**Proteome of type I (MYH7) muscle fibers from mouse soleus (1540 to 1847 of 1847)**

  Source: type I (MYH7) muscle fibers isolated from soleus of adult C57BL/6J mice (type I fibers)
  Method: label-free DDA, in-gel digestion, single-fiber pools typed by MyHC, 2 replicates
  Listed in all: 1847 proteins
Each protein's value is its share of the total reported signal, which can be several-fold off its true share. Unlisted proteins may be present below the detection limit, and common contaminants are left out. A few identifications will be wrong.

| gene | protein | abundance (ppm) |
| --- | --- | --- |
| Isca1 | Iron-sulfur cluster assembly 1 homolog, mitochondrial | 0.85 |
| Gde1 | Glycerophosphodiester phosphodiesterase 1 | 0.84 |
| Srpra | Signal recognition particle receptor subunit alpha | 0.84 |
| Pdcd6 | Programmed cell death protein 6 | 0.84 |
| Mrps11 | Small ribosomal subunit protein uS11m | 0.84 |
| Alg5 | Dolichyl-phosphate beta-glucosyltransferase | 0.84 |
| Chpt1 | Cholinephosphotransferase 1 | 0.83 |
| Rhot2 | Mitochondrial Rho GTPase 2 | 0.83 |
| Cpox | Oxygen-dependent coproporphyrinogen-III oxidase, mitochondrial | 0.83 |
| Snd1 | Staphylococcal nuclease domain-containing protein 1 | 0.83 |
| Dtd1 | D-aminoacyl-tRNA deacylase 1 | 0.82 |
| Ppp1r7 | Protein phosphatase 1 regulatory subunit 7 | 0.82 |
| Nedd8 | Ubiquitin-like protein NEDD8 | 0.81 |
| Mrpl50 | Large ribosomal subunit protein mL50 | 0.81 |
| Man1a2 | Mannosyl-oligosaccharide 1,2-alpha-mannosidase IB | 0.81 |
| Mpv17 | Mitochondrial inner membrane protein Mpv17 | 0.81 |
| Eppk1 | Epiplakin | 0.8 |
| Tpd52l2 | Tumor protein D54 | 0.8 |
| Fbp2 | Fructose-1,6-bisphosphatase isozyme 2 | 0.8 |
| Parl | Presenilin-associated rhomboid-like protein, mitochondrial | 0.8 |
| Srp19 | Signal recognition particle 19 kDa protein | 0.8 |
| Acyp1 | Acylphosphatase-1 | 0.8 |
| Eif4a1 | Eukaryotic initiation factor 4A-I | 0.79 |
| Cma1 | Chymase | 0.79 |
| Mrpl24 | Large ribosomal subunit protein uL24m | 0.79 |
| Vwa5a | von Willebrand factor A domain-containing protein 5A | 0.79 |
| Serpina1e | Alpha-1-antitrypsin 1-5 | 0.79 |
| Mrpl16 | Large ribosomal subunit protein uL16m | 0.78 |
| Ptbp1 | Polypyrimidine tract-binding protein 1 | 0.76 |
| Dnajc28 | DnaJ homolog subfamily C member 28 | 0.76 |
| Nlrx1 | NLR family member X1 | 0.76 |
| Ube2v1 | Ubiquitin-conjugating enzyme E2 variant 1 | 0.76 |
| Lars1 | Leucine--tRNA ligase, cytoplasmic | 0.75 |
| Ca1 | Carbonic anhydrase 1 | 0.75 |
| Mrps14 | Small ribosomal subunit protein uS14m | 0.75 |
| Rraga | Ras-related GTP-binding protein A | 0.74 |
| Stx4 | Syntaxin-4 | 0.73 |
| Rab35 | Ras-related protein Rab-35 | 0.72 |
| Tor1b | Torsin-1B | 0.72 |
| Metap2 | Methionine aminopeptidase 2 | 0.72 |
| Yif1a | Protein YIF1A | 0.71 |
| Angptl7 | Angiopoietin-related protein 7 | 0.71 |
| Nos1 | Nitric oxide synthase 1 | 0.7 |
| Scn1b | Sodium channel regulatory subunit beta-1 | 0.7 |
| Ociad2 | OCIA domain-containing protein 2 | 0.7 |
| Pycr1/Pycr2 | Pyrroline-5-carboxylate reductase 1, mitochondrial | 0.7 |
| Ppa1 | Inorganic pyrophosphatase | 0.69 |
| Stac3 | SH3 and cysteine-rich domain-containing protein 3 | 0.69 |
| Psmb8 | Proteasome subunit beta type-8 | 0.69 |
| Tpp1 | Tripeptidyl-peptidase 1 | 0.68 |
| Lman2l | VIP36-like protein | 0.67 |
| Prkar1a | cAMP-dependent protein kinase type I-alpha regulatory subunit | 0.67 |
| Ddx5 | Probable ATP-dependent RNA helicase DDX5 | 0.67 |
| Mmgt1 | ER membrane protein complex subunit 5 | 0.66 |
| Coa6 | Cytochrome c oxidase assembly factor 6 homolog | 0.65 |
| Isoc1 | Isochorismatase domain-containing protein 1 | 0.65 |
| Hnrnpa1 | Heterogeneous nuclear ribonucleoprotein A1 | 0.65 |
| Mrps24 | Small ribosomal subunit protein uS3m | 0.64 |
| Rnf170 | E3 ubiquitin-protein ligase RNF170 | 0.63 |
| Aimp2 | Aminoacyl tRNA synthase complex-interacting multifunctional protein 2 | 0.63 |
| Mrpl33 | Large ribosomal subunit protein bL33m | 0.63 |
| Camk2d | Calcium/calmodulin-dependent protein kinase type II subunit delta | 0.62 |
| Snrpd3 | Small nuclear ribonucleoprotein Sm D3 | 0.61 |
| H2-Q9/H2-Q8/H2-Q7/… | H-2 class I histocompatibility antigen, Q9 alpha chain | 0.6 |
| Cpne3 | Copine-3 | 0.6 |
| Lancl2 | LanC-like protein 2 | 0.6 |
| Apoa2 | Apolipoprotein A-II | 0.59 |
| Stt3b | Dolichyl-diphosphooligosaccharide--protein glycosyltransferase subunit STT3B | 0.59 |
| Pals2 | Protein PALS2 | 0.59 |
| Esyt2 | Extended synaptotagmin-2 | 0.58 |
| Cndp2 | Cytosolic non-specific dipeptidase | 0.58 |
| Bpgm | Bisphosphoglycerate mutase | 0.58 |
| Snrpd2 | Small nuclear ribonucleoprotein Sm D2 | 0.58 |
| Srrm1 | Serine/arginine repetitive matrix protein 1 | 0.57 |
| Usp9x | Ubiquitin carboxyl-terminal hydrolase 9X | 0.57 |
| Col5a2 | Collagen alpha-2(V) chain | 0.57 |
| Ap3b2 | AP-3 complex subunit beta-2 | 0.56 |
| Nutf2 | Nuclear transport factor 2 | 0.56 |
| Them4 | Acyl-coenzyme A thioesterase THEM4 | 0.56 |
| Pex16 | Peroxisomal membrane protein PEX16 | 0.56 |
| Cars2 | Probable cysteine--tRNA ligase, mitochondrial | 0.56 |
| Cab39 | Calcium-binding protein 39 | 0.56 |
| Carnmt1 | Carnosine N-methyltransferase | 0.56 |
| Dynlt3 | Dynein light chain Tctex-type 3 | 0.55 |
| Tha1 | L-threonine aldolase | 0.55 |
| Ak4 | Adenylate kinase 4, mitochondrial | 0.55 |
| Ndufaf6 | NADH dehydrogenase (ubiquinone) complex I, assembly factor 6 | 0.55 |
| Svil | Supervillin | 0.55 |
| Cybc1 | Cytochrome b-245 chaperone 1 | 0.54 |
| Clu | Clusterin | 0.54 |
| Aup1 | Lipid droplet-regulating VLDL assembly factor AUP1 | 0.54 |
| Dnlz | DNL-type zinc finger protein | 0.53 |
| Fkbp3 | Peptidyl-prolyl cis-trans isomerase FKBP3 | 0.53 |
| Pacsin2 | Protein kinase C and casein kinase substrate in neurons protein 2 | 0.53 |
| Reep1 | Receptor expression-enhancing protein 1 | 0.53 |
| Vps25 | Vacuolar protein-sorting-associated protein 25 | 0.52 |
| Anpep | Aminopeptidase N | 0.52 |
| Rpl36 | Large ribosomal subunit protein eL36 | 0.52 |
| Upf1 | Regulator of nonsense transcripts 1 | 0.51 |
| Ube2l3 | Ubiquitin-conjugating enzyme E2 L3 | 0.51 |
| Arl1 | ADP-ribosylation factor-like protein 1 | 0.51 |
| Hook3 | Protein Hook homolog 3 | 0.51 |
| Rpia | Ribose-5-phosphate isomerase | 0.51 |
| Nap1l1 | Nucleosome assembly protein 1-like 1 | 0.5 |
| Armc1 | Armadillo repeat-containing protein 1 | 0.5 |
| Tstd3 | Thiosulfate sulfurtransferase/rhodanese-like domain-containing protein 3 | 0.5 |
| Fyco1 | FYVE and coiled-coil domain-containing protein 1 | 0.5 |
| Mylpf | Myosin light chain, phosphorylatable, fast skeletal muscle | 0.49 |
| Guf1 | Translation factor Guf1, mitochondrial | 0.48 |
| Myoz3 | Myozenin-3 | 0.48 |
| Usp5 | Ubiquitin carboxyl-terminal hydrolase 5 | 0.48 |
| Memo1 | Protein MEMO1 | 0.47 |
| Cav2 | Caveolin-2 | 0.47 |
| Hpx | Hemopexin | 0.47 |
| Fcsk | L-fucose kinase | 0.47 |
| Eif3d | Eukaryotic translation initiation factor 3 subunit D | 0.46 |
| Ftl1 | Ferritin light chain 1 | 0.46 |
| Ebp | 3-beta-hydroxysteroid-Delta(8),Delta(7)-isomerase | 0.46 |
| Hdlbp | Vigilin | 0.46 |
| Sec13 | Protein SEC13 homolog | 0.45 |
| Dtna | Dystrobrevin alpha | 0.45 |
| Prps1/Prps2 | Ribose-phosphate pyrophosphokinase 1 | 0.45 |
| Scrn3 | Secernin-3 | 0.45 |
| Ccdc167 | Coiled-coil domain-containing protein 167 | 0.45 |
| Podxl | Podocalyxin | 0.45 |
| Dync1li1 | Cytoplasmic dynein 1 light intermediate chain 1 | 0.45 |
| Rer1 | Protein RER1 | 0.45 |
| Camk2g | Calcium/calmodulin-dependent protein kinase type II subunit gamma | 0.45 |
| Tars3 | Threonine--tRNA ligase 2, cytoplasmic | 0.44 |
| Smpd2 | Sphingomyelin phosphodiesterase 2 | 0.44 |
| Fermt2 | Fermitin family homolog 2 | 0.44 |
| Psme2 | Proteasome activator complex subunit 2 | 0.43 |
| Rdh13 | Retinol dehydrogenase 13 | 0.43 |
| Prkcq | Protein kinase C theta type | 0.43 |
| Cryz | Quinone oxidoreductase | 0.42 |
| Rad23b | UV excision repair protein RAD23 homolog B | 0.42 |
| Hacd3 | Very-long-chain (3R)-3-hydroxyacyl-CoA dehydratase 3 | 0.42 |
| Hnrnpa3 | Heterogeneous nuclear ribonucleoprotein A3 | 0.42 |
| Snrpf | Small nuclear ribonucleoprotein F | 0.41 |
| Selenof | Selenoprotein F | 0.4 |
| Cpne1 | Copine-1 | 0.4 |
| Btf3l4 | Transcription factor BTF3 homolog 4 | 0.4 |
| Ca4 | Carbonic anhydrase 4 | 0.39 |
| Trappc5 | Trafficking protein particle complex subunit 5 | 0.39 |
| Bpnt1 | 3'(2'),5'-bisphosphate nucleotidase 1 | 0.39 |
| Arpc5 | Actin-related protein 2/3 complex subunit 5 | 0.39 |
| Rps27l | Small ribosomal subunit protein eS27-like | 0.39 |
| Cpm | Carboxypeptidase M | 0.39 |
| Dnajb12 | DnaJ homolog subfamily B member 12 | 0.38 |
| Crip2 | Cysteine-rich protein 2 | 0.38 |
| Lims1/Lims2 | LIM and senescent cell antigen-like-containing domain protein 1 | 0.38 |
| Lama4 | Laminin subunit alpha-4 | 0.37 |
| Adrm1 | Proteasomal ubiquitin receptor ADRM1 | 0.37 |
| Mcts1 | Malignant T-cell-amplified sequence 1 | 0.37 |
| Khk | Ketohexokinase | 0.37 |
| Hectd1 | E3 ubiquitin-protein ligase HECTD1 | 0.37 |
| Csrp1 | Cysteine and glycine-rich protein 1 | 0.37 |
| Sri | Sorcin | 0.36 |
| Hsdl1 | Inactive hydroxysteroid dehydrogenase-like protein 1 | 0.36 |
| Gpaa1 | GPI-anchor transamidase component GPAA1 | 0.36 |
| Stat5b/Stat5a | Signal transducer and activator of transcription 5B | 0.36 |
| Aldh1l2 | Mitochondrial 10-formyltetrahydrofolate dehydrogenase | 0.36 |
| Capn3 | Calpain-3 | 0.36 |
| Klhl31 | Kelch-like protein 31 | 0.36 |
| Arcn1 | Coatomer subunit delta | 0.36 |
| Arpc1a | Actin-related protein 2/3 complex subunit 1A | 0.34 |
| Homer1 | Homer protein homolog 1 | 0.34 |
| Creg1 | Protein CREG1 | 0.34 |
| Grb2 | Growth factor receptor-bound protein 2 | 0.34 |
| Fn3k | Fructosamine-3-kinase | 0.33 |
| Vps28 | Vacuolar protein sorting-associated protein 28 homolog | 0.33 |
| Dbi | Acyl-CoA-binding protein | 0.33 |
| Mrpl34 | Large ribosomal subunit protein bL34m | 0.33 |
| Derl1 | Derlin-1 | 0.32 |
| Rps24 | Small ribosomal subunit protein eS24 | 0.32 |
| Dffa | DNA fragmentation factor subunit alpha | 0.32 |
| Pmm2 | Phosphomannomutase 2 | 0.32 |
| Fasn | Fatty acid synthase | 0.32 |
| Smtnl2 | Smoothelin-like protein 2 | 0.32 |
| Pdcd6ip | Programmed cell death 6-interacting protein | 0.32 |
| Lypla2 | Acyl-protein thioesterase 2 | 0.32 |
| Gpx1 | Glutathione peroxidase 1 | 0.31 |
| Cyfip2/Cyfip1 | Cytoplasmic FMR1-interacting protein 2 | 0.31 |
| Fgg | Fibrinogen gamma chain | 0.31 |
| Sar1a | Small COPII coat GTPase SAR1A | 0.3 |
| Cd200 | OX-2 membrane glycoprotein | 0.3 |
| Slc37a4 | Solute carrier family 37 (Glucose-6-phosphate transporter), member 4 | 0.29 |
| Rpl32/Rpl32-ps | Large ribosomal subunit protein eL32 | 0.29 |
| Sqstm1 | Sequestosome-1 | 0.29 |
| Get3 | ATPase GET3 | 0.28 |
| Tmem177 | Transmembrane protein 177 | 0.28 |
| Stbd1 | Starch-binding domain-containing protein 1 | 0.28 |
| Nudt16 | U8 snoRNA-decapping enzyme | 0.27 |
| Tm6sf1 | Transmembrane 6 superfamily member 1 | 0.26 |
| Myo18b | Myosin XVIIIb | 0.26 |
| Nae1 | NEDD8-activating enzyme E1 regulatory subunit | 0.26 |
| Kpna4 | Importin subunit alpha-3 | 0.26 |
| Dcun1d2 | DCN1-like protein 2 | 0.25 |
| Dpp3 | Dipeptidyl peptidase 3 | 0.25 |
| Ddx6 | Probable ATP-dependent RNA helicase DDX6 | 0.25 |
| Ctsl | Procathepsin L | 0.24 |
| Hnrnpl | Heterogeneous nuclear ribonucleoprotein L | 0.24 |
| Dusp3 | Dual specificity protein phosphatase 3 | 0.24 |
| Acad11 | Acyl-CoA dehydrogenase family member 11 | 0.23 |
| Clic5 | Chloride intracellular channel protein 5 | 0.23 |
| Lrrfip1 | Leucine-rich repeat flightless-interacting protein 1 | 0.23 |
| Prpf19 | Pre-mRNA-processing factor 19 | 0.22 |
| Abcf2 | ATP-binding cassette sub-family F member 2 | 0.22 |
| Acp1 | Low molecular weight phosphotyrosine protein phosphatase | 0.22 |
| Map3k20 | Mitogen-activated protein kinase kinase kinase 20 | 0.21 |
| Ptges3 | Prostaglandin E synthase 3 | 0.2 |
| Pdf | Peptide deformylase, mitochondrial | 0.19 |
| Enoph1 | Enolase-phosphatase E1 | 0.19 |
| Dusp23 | Dual specificity protein phosphatase 23 | 0.19 |
| Mapt | Microtubule-associated protein tau | 0.19 |
| Gbp6 | Guanylate-binding protein 6 | 0.18 |
| Sirt2 | NAD-dependent protein deacetylase sirtuin-2 | 0.18 |
| Sqor | Sulfide:quinone oxidoreductase, mitochondrial | 0.18 |
| Ptgr2 | Prostaglandin reductase 2 | 0.18 |
| Cilp2 | Cartilage intermediate layer protein 2 | 0.18 |
| Cyrib | CYFIP-related Rac1 interactor B | 0.17 |
| Snf8 | Vacuolar-sorting protein SNF8 | 0.17 |
| Myo6 | Unconventional myosin-VI | 0.17 |
| Sult1a1 | Sulfotransferase 1A1 | 0.17 |
| Pepd | Xaa-Pro dipeptidase | 0.17 |
| Tgfbi | Transforming growth factor-beta-induced protein ig-h3 | 0.16 |
| Phyh | Phytanoyl-CoA dioxygenase, peroxisomal | 0.16 |
| Gypc | Glycophorin-C | 0.16 |
| Wars1 | Tryptophan--tRNA ligase, cytoplasmic | 0.16 |
| Igf2r | Cation-independent mannose-6-phosphate receptor | 0.16 |
| Blvra | Biliverdin reductase A | 0.16 |
| Lamtor1 | Ragulator complex protein LAMTOR1 | 0.16 |
| Lbr | Delta(14)-sterol reductase LBR | 0.15 |
| Hsd17b12 | Very-long-chain 3-oxoacyl-CoA reductase | 0.15 |
| Ube2m | NEDD8-conjugating enzyme Ubc12 | 0.15 |
| Nqo2 | Ribosyldihydronicotinamide dehydrogenase [quinone] | 0.15 |
| Tmem161a | Transmembrane protein 161A | 0.15 |
| Clic4 | Chloride intracellular channel protein 4 | 0.15 |
| Arhgdib | Rho GDP-dissociation inhibitor 2 | 0.15 |
| Fkbp4 | Peptidyl-prolyl cis-trans isomerase FKBP4 | 0.15 |
| Crip1 | Cysteine-rich protein 1 | 0.15 |
| Rhoc | Rho-related GTP-binding protein RhoC | 0.15 |
| Cope | Coatomer subunit epsilon | 0.15 |
| Cpped1 | Serine/threonine-protein phosphatase CPPED1 | 0.15 |
| Prkab2 | 5'-AMP-activated protein kinase subunit beta-2 | 0.14 |
| Lgalsl | Galectin-related protein | 0.14 |
| Snx5 | Sorting nexin-5 | 0.14 |
| Csde1 | Cold shock domain-containing protein E1 | 0.14 |
| Aco1 | Cytoplasmic aconitate hydratase | 0.14 |
| Ccdc134 | Coiled-coil domain-containing protein 134 | 0.14 |
| Hnrnpu | Heterogeneous nuclear ribonucleoprotein U | 0.13 |
| Naa10/Naa11 | N-alpha-acetyltransferase 10 | 0.13 |
| Mettl21c | Protein-lysine methyltransferase METTL21C | 0.13 |
| Pgls | 6-phosphogluconolactonase | 0.13 |
| Lsm2 | U6 snRNA-associated Sm-like protein LSm2 | 0.13 |
| Flnb | Filamin-B | 0.13 |
| Rabggta | Geranylgeranyl transferase type-2 subunit alpha | 0.12 |
| Srp9 | Signal recognition particle 9 kDa protein | 0.12 |
| Ado | 2-aminoethanethiol dioxygenase | 0.12 |
| Ufc1 | Ubiquitin-fold modifier-conjugating enzyme 1 | 0.12 |
| Ykt6 | Synaptobrevin homolog YKT6 | 0.12 |
| Xpo1 | Exportin-1 | 0.11 |
| Abcc9 | ATP-binding cassette sub-family C member 9 | 0.11 |
| Gstm5 | Glutathione S-transferase Mu 5 | 0.1 |
| Nsf | Vesicle-fusing ATPase | 0.1 |
| Nmt1 | Glycylpeptide N-tetradecanoyltransferase 1 | 0.1 |
| Prkcb/Prkca | Protein kinase C beta type | 0.1 |
| Snapin | SNARE-associated protein Snapin | 0.1 |
| Ormdl3 | ORM1-like protein 3 | 0.1 |
| Cast | Calpastatin | 0.093 |
| Nubpl | Iron-sulfur cluster transfer protein NUBPL | 0.089 |
| Snx3 | Sorting nexin-3 | 0.089 |
| Snta1 | Alpha-1-syntrophin | 0.086 |
| Fscn1 | Fascin | 0.085 |
| Arih1 | E3 ubiquitin-protein ligase ARIH1 | 0.079 |
| Nudcd1 | NudC domain-containing protein 1 | 0.077 |
| Abhd14b | Putative protein-lysine deacylase ABHD14B | 0.073 |
| Lamtor2 | Ragulator complex protein LAMTOR2 | 0.07 |
| Tacc2 | Transforming acidic coiled-coil-containing protein 1 | 0.067 |
| Polr2h | DNA-directed RNA polymerases I, II, and III subunit RPABC3 | 0.065 |
| Mapkapk2/Mapkapk3 | MAP kinase-activated protein kinase 2 | 0.063 |
| Nefl | Neurofilament light polypeptide | 0.063 |
| Cotl1 | Coactosin-like protein | 0.058 |
| Dusp29 | Dual specificity phosphatase 29 | 0.057 |
| Cpa3 | Mast cell carboxypeptidase A | 0.057 |
| Snrpd1 | Small nuclear ribonucleoprotein Sm D1 | 0.057 |
| Akr1b7 | Aldo-keto reductase family 1 member B7 | 0.056 |
| Ptpn11 | Tyrosine-protein phosphatase non-receptor type 11 | 0.055 |
| Mapre3 | Microtubule-associated protein RP/EB family member 3 | 0.055 |
| Lsmem1 | Leucine-rich single-pass membrane protein 1 | 0.052 |
| Arhgap17 | Rho GTPase-activating protein 17 | 0.048 |
| Uqcc3 | Ubiquinol-cytochrome-c reductase complex assembly factor 3 | 0.048 |
| Entpd2 | Ectonucleoside triphosphate diphosphohydrolase 2 | 0.047 |
| Wdr7 | WD repeat-containing protein 7 | 0.045 |
| Eif4b | Eukaryotic translation initiation factor 4B | 0.043 |
| Fga | Fibrinogen alpha chain | 0.042 |
| Huwe1 | E3 ubiquitin-protein ligase HUWE1 | 0.042 |
| Copg1 | Coatomer subunit gamma-1 | 0.041 |
| Lrrc20 | Leucine-rich repeat-containing protein 20 | 0.039 |
| Rps6ka3 | Ribosomal protein S6 kinase alpha-3 | 0.037 |
| Alpk3 | Alpha-protein kinase 3 | 0.035 |
| Cp | Ceruloplasmin | 0.035 |
| Rab12 | Ras-related protein Rab-12 | 0.035 |
| Vtn | Vitronectin | 0.029 |
| Naprt | Nicotinate phosphoribosyltransferase | 0.021 |
| Plaa | Phospholipase A-2-activating protein | 0.017 |
| Aamdc | Mth938 domain-containing protein | 0.017 |
| Bola2 | BolA-like protein 2 | 0.0023 |